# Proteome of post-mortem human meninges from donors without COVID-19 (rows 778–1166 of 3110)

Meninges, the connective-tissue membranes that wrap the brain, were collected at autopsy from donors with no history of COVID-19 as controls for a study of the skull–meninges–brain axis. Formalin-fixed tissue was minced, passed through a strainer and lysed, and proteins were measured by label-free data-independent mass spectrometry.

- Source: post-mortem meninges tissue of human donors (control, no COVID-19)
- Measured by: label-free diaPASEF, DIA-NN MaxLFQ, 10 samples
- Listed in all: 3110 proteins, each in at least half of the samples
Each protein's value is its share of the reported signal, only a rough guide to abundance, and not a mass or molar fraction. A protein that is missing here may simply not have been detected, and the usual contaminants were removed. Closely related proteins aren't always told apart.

| rank | symbol | share (%) |
| --- | --- | --- |
| 778 | AP1M1 | 0.015 |
| 779 | SCCPDH | 0.015 |
| 780 | AKR1A1 | 0.015 |
| 781 | CS | 0.015 |
| 782 | SIGMAR1 | 0.015 |
| 783 | ENAH | 0.015 |
| 784 | PCBD1 | 0.015 |
| 785 | SEMA3C | 0.015 |
| 786 | TBCA | 0.015 |
| 787 | LTBP2 | 0.015 |
| 788 | SNAP23 | 0.015 |
| 789 | ANO6 | 0.015 |
| 790 | SLC25A11 | 0.015 |
| 791 | KSR1 | 0.015 |
| 792 | CPZ | 0.015 |
| 793 | PURA | 0.015 |
| 794 | ERP44 | 0.015 |
| 795 | PGM5 | 0.015 |
| 796 | AP2A2 | 0.015 |
| 797 | UNC119 | 0.015 |
| 798 | PTPA | 0.014 |
| 799 | ERGIC1 | 0.014 |
| 800 | CD5L | 0.014 |
| 801 | CUTA | 0.014 |
| 802 | NDUFS1 | 0.014 |
| 803 | TRAP1 | 0.014 |
| 804 | PDLIM5 | 0.014 |
| 805 | SAMHD1 | 0.014 |
| 806 | MDH2 | 0.014 |
| 807 | CLCN5 | 0.014 |
| 808 | RPS14 | 0.014 |
| 809 | KPNB1 | 0.014 |
| 810 | SCRN1 | 0.014 |
| 811 | RPLP0 | 0.014 |
| 812 | MAP3K3 | 0.014 |
| 813 | CPB2 | 0.014 |
| 814 | GYG1 | 0.014 |
| 815 | RPS21 | 0.014 |
| 816 | BANF1 | 0.014 |
| 817 | TFG | 0.014 |
| 818 | SNRNP200 | 0.014 |
| 819 | GSS | 0.014 |
| 820 | PPP2CB/PPP2CA | 0.014 |
| 821 | EFHD2 | 0.014 |
| 822 | GNAO1 | 0.014 |
| 823 | SCARB2 | 0.014 |
| 824 | RPS3A | 0.014 |
| 825 | LSM3 | 0.014 |
| 826 | NEDD4L | 0.014 |
| 827 | HADH | 0.014 |
| 828 | IDH2 | 0.014 |
| 829 | ADAMTSL3 | 0.014 |
| 830 | GMDS | 0.014 |
| 831 | LMAN2 | 0.014 |
| 832 | RUVBL2 | 0.014 |
| 833 | PSMD1 | 0.014 |
| 834 | DCTN2 | 0.014 |
| 835 | XRCC5 | 0.014 |
| 836 | SLC44A1 | 0.014 |
| 837 | PROCR | 0.014 |
| 838 | CRYZ | 0.014 |
| 839 | FGL2 | 0.014 |
| 840 | ORM2 | 0.014 |
| 841 | DNM2 | 0.014 |
| 842 | SRSF2 | 0.014 |
| 843 | MTCH2 | 0.014 |
| 844 | SSBP1 | 0.014 |
| 845 | GNAI3 | 0.014 |
| 846 | ACTR2 | 0.014 |
| 847 | RPLP2 | 0.014 |
| 848 | RBM39 | 0.013 |
| 849 | PPP2R1A | 0.013 |
| 850 | NQO1 | 0.013 |
| 851 | GSR | 0.013 |
| 852 | RPL5 | 0.013 |
| 853 | PSMC3 | 0.013 |
| 854 | CD34 | 0.013 |
| 855 | PFKL | 0.013 |
| 856 | ESD | 0.013 |
| 857 | HLA-DPA1 | 0.013 |
| 858 | PRDX4 | 0.013 |
| 859 | RPL31 | 0.013 |
| 860 | ALDH3A2 | 0.013 |
| 861 | RPS13 | 0.013 |
| 862 | MRC1 | 0.013 |
| 863 | CD47 | 0.013 |
| 864 | AK2 | 0.013 |
| 865 | PDLIM7 | 0.013 |
| 866 | SLC25A3 | 0.013 |
| 867 | AZU1 | 0.013 |
| 868 | NECAP2 | 0.013 |
| 869 | PTX3 | 0.013 |
| 870 | PCMT1 | 0.013 |
| 871 | CRABP1 | 0.013 |
| 872 | GDI1 | 0.013 |
| 873 | IGLV8-61 | 0.013 |
| 874 | CYB5A | 0.013 |
| 875 | COL15A1 | 0.013 |
| 876 | CNDP2 | 0.013 |
| 877 | CAVIN2 | 0.013 |
| 878 | PSMC5 | 0.013 |
| 879 | PPP1R7 | 0.013 |
| 880 | SAA1/SAA2 | 0.013 |
| 881 | IMPA1 | 0.013 |
| 882 | ILF3 | 0.013 |
| 883 | ECH1 | 0.013 |
| 884 | DHX9 | 0.013 |
| 885 | ALDH1A2 | 0.013 |
| 886 | SEC11A | 0.013 |
| 887 | VDAC1 | 0.013 |
| 888 | GNAS | 0.013 |
| 889 | PYGM | 0.013 |
| 890 | ITGB1 | 0.013 |
| 891 | PPP3CA | 0.013 |
| 892 | LAMB1 | 0.013 |
| 893 | PNPLA8 | 0.012 |
| 894 | NT5C2 | 0.012 |
| 895 | ITIH3 | 0.012 |
| 896 | PNPO | 0.012 |
| 897 | RDX | 0.012 |
| 898 | PRPS1 | 0.012 |
| 899 | GAS6 | 0.012 |
| 900 | COX4I1 | 0.012 |
| 901 | PLD3 | 0.012 |
| 902 | C4B | 0.012 |
| 903 | USP14 | 0.012 |
| 904 | MAGT1 | 0.012 |
| 905 | KHSRP | 0.012 |
| 906 | PLTP | 0.012 |
| 907 | PSMB6 | 0.012 |
| 908 | EIF2S3 | 0.012 |
| 909 | BDH2 | 0.012 |
| 910 | IMPDH2 | 0.012 |
| 911 | ESYT1 | 0.012 |
| 912 | STX12 | 0.012 |
| 913 | GNB1 | 0.012 |
| 914 | OLA1 | 0.012 |
| 915 | COL11A2 | 0.012 |
| 916 | EIF3A | 0.012 |
| 917 | DHX15 | 0.012 |
| 918 | SBDS | 0.012 |
| 919 | ACADVL | 0.012 |
| 920 | GGT5 | 0.012 |
| 921 | MCAM | 0.012 |
| 922 | PSMC2 | 0.012 |
| 923 | ATP2A2 | 0.012 |
| 924 | GALK1 | 0.012 |
| 925 | PTGIS | 0.012 |
| 926 | IGHA2 | 0.012 |
| 927 | RALY | 0.012 |
| 928 | FLII | 0.012 |
| 929 | PPBP | 0.012 |
| 930 | ABI3BP | 0.012 |
| 931 | FERMT2 | 0.012 |
| 932 | UTRN | 0.012 |
| 933 | H1-10 | 0.012 |
| 934 | NEIL1 | 0.012 |
| 935 | GIMAP4 | 0.012 |
| 936 | STT3B | 0.012 |
| 937 | SORBS2 | 0.012 |
| 938 | NCAM1 | 0.012 |
| 939 | ITGB2 | 0.012 |
| 940 | SLC25A4 | 0.012 |
| 941 | AGT | 0.012 |
| 942 | NCSTN | 0.012 |
| 943 | PADI2 | 0.012 |
| 944 | ASAH1 | 0.012 |
| 945 | PSMD2 | 0.012 |
| 946 | DECR1 | 0.012 |
| 947 | TNFSF13 | 0.012 |
| 948 | UQCRQ | 0.012 |
| 949 | EPRS1 | 0.012 |
| 950 | EIF3E | 0.012 |
| 951 | DDX1 | 0.012 |
| 952 | PEPD | 0.012 |
| 953 | EHD4 | 0.012 |
| 954 | ATP5ME | 0.012 |
| 955 | TIPRL | 0.012 |
| 956 | RPS5 | 0.012 |
| 957 | CSNK2B | 0.012 |
| 958 | ATP6V1B2 | 0.012 |
| 959 | TLN2 | 0.012 |
| 960 | CD55 | 0.012 |
| 961 | EPB41L2 | 0.011 |
| 962 | SSR4 | 0.011 |
| 963 | CAND1 | 0.011 |
| 964 | RPS2 | 0.011 |
| 965 | C1R | 0.011 |
| 966 | FKBP2 | 0.011 |
| 967 | CPNE1 | 0.011 |
| 968 | GNA13 | 0.011 |
| 969 | HEBP1 | 0.011 |
| 970 | SAMM50 | 0.011 |
| 971 | PRKCSH | 0.011 |
| 972 | LRPPRC | 0.011 |
| 973 | CYB5R1 | 0.011 |
| 974 | SOST | 0.011 |
| 975 | FMNL2 | 0.011 |
| 976 | ACTR1B/ACTR1A | 0.011 |
| 977 | RPS19 | 0.011 |
| 978 | PSMD5 | 0.011 |
| 979 | AP2B1 | 0.011 |
| 980 | SEC24C | 0.011 |
| 981 | SNX12 | 0.011 |
| 982 | GPD1L | 0.011 |
| 983 | ADH1B/ADH1C | 0.011 |
| 984 | UBE2D3 | 0.011 |
| 985 | PFDN2 | 0.011 |
| 986 | CKAP4 | 0.011 |
| 987 | ANPEP | 0.011 |
| 988 | PSMA2 | 0.011 |
| 989 | SMC1A | 0.011 |
| 990 | PAFAH1B2 | 0.011 |
| 991 | ITGB5 | 0.011 |
| 992 | MFAP5 | 0.011 |
| 993 | RARS1 | 0.011 |
| 994 | HYDIN | 0.011 |
| 995 | PSMD12 | 0.011 |
| 996 | ATP1B3 | 0.011 |
| 997 | PSMD8 | 0.011 |
| 998 | DLD | 0.011 |
| 999 | PRMT5 | 0.011 |
| 1000 | CAPNS1 | 0.011 |
| 1001 | UBXN1 | 0.011 |
| 1002 | TSPO | 0.011 |
| 1003 | UGGT1 | 0.011 |
| 1004 | EIF4A3 | 0.011 |
| 1005 | MRTO4 | 0.011 |
| 1006 | ERLIN1/ERLIN2 | 0.011 |
| 1007 | EMD | 0.011 |
| 1008 | TARS1 | 0.011 |
| 1009 | CYBA | 0.011 |
| 1010 | SRSF1 | 0.011 |
| 1011 | PAICS | 0.011 |
| 1012 | BLMH | 0.011 |
| 1013 | EPDR1 | 0.011 |
| 1014 | CHMP1B | 0.011 |
| 1015 | PFKM | 0.011 |
| 1016 | CLIC4 | 0.011 |
| 1017 | CTNNA1 | 0.011 |
| 1018 | NCLN | 0.011 |
| 1019 | ALPL | 0.011 |
| 1020 | CAV1 | 0.011 |
| 1021 | SERPINA10 | 0.011 |
| 1022 | NPTN | 0.011 |
| 1023 | PSMB4 | 0.011 |
| 1024 | PSMB5 | 0.011 |
| 1025 | F10 | 0.011 |
| 1026 | NME3 | 0.011 |
| 1027 | CTSZ | 0.011 |
| 1028 | GPS1 | 0.011 |
| 1029 | STING1 | 0.011 |
| 1030 | NUMA1 | 0.011 |
| 1031 | PROC | 0.011 |
| 1032 | HEXA | 0.011 |
| 1033 | AARS1 | 0.011 |
| 1034 | DDB1 | 0.011 |
| 1035 | ETFA | 0.011 |
| 1036 | SUB1 | 0.011 |
| 1037 | HNRNPA3 | 0.01 |
| 1038 | FLOT2 | 0.01 |
| 1039 | LMAN1 | 0.01 |
| 1040 | DNPEP | 0.01 |
| 1041 | MT-CO2 | 0.01 |
| 1042 | WASHC4 | 0.01 |
| 1043 | PALLD | 0.01 |
| 1044 | FRZB | 0.01 |
| 1045 | NDUFS8 | 0.01 |
| 1046 | PARVA | 0.01 |
| 1047 | SLC4A4 | 0.01 |
| 1048 | NIF3L1 | 0.01 |
| 1049 | ARHGDIA | 0.01 |
| 1050 | NCKAP1 | 0.01 |
| 1051 | TGFB1I1 | 0.01 |
| 1052 | NIPSNAP3A | 0.01 |
| 1053 | ENO3 | 0.01 |
| 1054 | UFL1 | 0.01 |
| 1055 | NAPA | 0.01 |
| 1056 | KBTBD11 | 0.01 |
| 1057 | RARRES2 | 0.01 |
| 1058 | SHMT2 | 0.01 |
| 1059 | GFUS | 0.01 |
| 1060 | PKP2 | 0.01 |
| 1061 | SEC31A | 0.01 |
| 1062 | EIF2S1 | 0.01 |
| 1063 | SF3A1 | 0.01 |
| 1064 | VWA5A | 0.01 |
| 1065 | RPS28 | 0.01 |
| 1066 | LEMD2 | 0.01 |
| 1067 | U2AF2 | 0.01 |
| 1068 | PRG2 | 0.01 |
| 1069 | RPL3 | 0.01 |
| 1070 | ALDH1L1 | 0.01 |
| 1071 | HYOU1 | 0.01 |
| 1072 | GSTM2 | 0.01 |
| 1073 | PTGFRN | 0.01 |
| 1074 | CNP | 0.01 |
| 1075 | ATP1B1 | 0.01 |
| 1076 | COPS4 | 0.01 |
| 1077 | HIBCH | 0.01 |
| 1078 | PSMC6 | 0.01 |
| 1079 | CAMP | 0.01 |
| 1080 | SELENOP | 0.01 |
| 1081 | SRM | 0.01 |
| 1082 | NOP2 | 0.01 |
| 1083 | ACO2 | 0.01 |
| 1084 | ATP6V1E1 | 0.0099 |
| 1085 | RPL11 | 0.0099 |
| 1086 | EIF3D | 0.0099 |
| 1087 | LTA4H | 0.0099 |
| 1088 | ATP5F1D | 0.0099 |
| 1089 | CYBRD1 | 0.0099 |
| 1090 | EIF4B | 0.0099 |
| 1091 | ACYP2 | 0.0099 |
| 1092 | FCGR1A | 0.0099 |
| 1093 | GCLC | 0.0098 |
| 1094 | BCAN | 0.0098 |
| 1095 | SMC3 | 0.0098 |
| 1096 | NDUFB4 | 0.0098 |
| 1097 | CPVL | 0.0098 |
| 1098 | ACSF2 | 0.0098 |
| 1099 | PFN2 | 0.0098 |
| 1100 | THEM6 | 0.0098 |
| 1101 | SFRP1 | 0.0098 |
| 1102 | DCTN1 | 0.0098 |
| 1103 | UQCRB | 0.0098 |
| 1104 | QKI | 0.0098 |
| 1105 | UBE2L3 | 0.0098 |
| 1106 | RAB21 | 0.0098 |
| 1107 | RPL12 | 0.0097 |
| 1108 | PTPN11 | 0.0097 |
| 1109 | RUVBL1 | 0.0097 |
| 1110 | PC | 0.0097 |
| 1111 | CRTAC1 | 0.0097 |
| 1112 | SUN2 | 0.0097 |
| 1113 | METRNL | 0.0097 |
| 1114 | LZIC | 0.0097 |
| 1115 | MYLK | 0.0096 |
| 1116 | ABCB6 | 0.0096 |
| 1117 | UBE2O | 0.0096 |
| 1118 | SACM1L | 0.0096 |
| 1119 | PDLIM1 | 0.0095 |
| 1120 | IGFALS | 0.0095 |
| 1121 | TJP1 | 0.0095 |
| 1122 | PCCB | 0.0095 |
| 1123 | AIFM1 | 0.0095 |
| 1124 | CSE1L | 0.0095 |
| 1125 | SERPINE2 | 0.0095 |
| 1126 | PTGR1 | 0.0095 |
| 1127 | TRAPPC5 | 0.0095 |
| 1128 | DYNLRB1 | 0.0094 |
| 1129 | CFHR1/CFHR5 | 0.0094 |
| 1130 | HNRNPR | 0.0094 |
| 1131 | CISD2 | 0.0094 |
| 1132 | CYC1 | 0.0094 |
| 1133 | SLC25A1 | 0.0094 |
| 1134 | SUSD2 | 0.0094 |
| 1135 | TPSB2/TPSAB1 | 0.0094 |
| 1136 | PEA15 | 0.0094 |
| 1137 | MATR3 | 0.0094 |
| 1138 | OMD | 0.0094 |
| 1139 | SNX25 | 0.0093 |
| 1140 | GIT1 | 0.0093 |
| 1141 | TMOD1 | 0.0093 |
| 1142 | PFAS | 0.0093 |
| 1143 | PRAF2 | 0.0093 |
| 1144 | PSMD3 | 0.0093 |
| 1145 | SMCHD1 | 0.0093 |
| 1146 | GMFB | 0.0093 |
| 1147 | LAMA2 | 0.0093 |
| 1148 | CXCL12 | 0.0093 |
| 1149 | GPD2 | 0.0093 |
| 1150 | YWHAQ | 0.0092 |
| 1151 | ACAT2 | 0.0092 |
| 1152 | NNT | 0.0092 |
| 1153 | COPS6 | 0.0092 |
| 1154 | COASY | 0.0092 |
| 1155 | SLC1A3 | 0.0092 |
| 1156 | MST1 | 0.0092 |
| 1157 | PPP1CC/PPP1CA/PPP1CB | 0.0092 |
| 1158 | HARS1 | 0.0092 |
| 1159 | ATL3 | 0.0091 |
| 1160 | ZYX | 0.0091 |
| 1161 | CAPG | 0.0091 |
| 1162 | NNMT | 0.0091 |
| 1163 | RTN3 | 0.0091 |
| 1164 | CFD | 0.0091 |
| 1165 | ACOT2/ACOT1 | 0.0091 |
| 1166 | TGFB1 | 0.0091 |